Title: Streptomyces albus SSHG_04050 UDP-glucose 4-epimerase

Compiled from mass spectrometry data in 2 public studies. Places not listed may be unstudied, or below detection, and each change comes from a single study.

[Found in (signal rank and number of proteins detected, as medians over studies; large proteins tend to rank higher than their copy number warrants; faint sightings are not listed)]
* cultured cells; #640 of 1800 (2 studies, 540 to 740)

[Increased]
* 1 copy of CYP119 vs control strain without CYP119 [Streptomyces albus cultures grown in test tubes for 1 day]: 1.6× (n=6)
* 3 copies of CYP119 vs control strain without CYP119 [Streptomyces albus cultures grown in test tubes for 1 day]: 1.5× (n=6)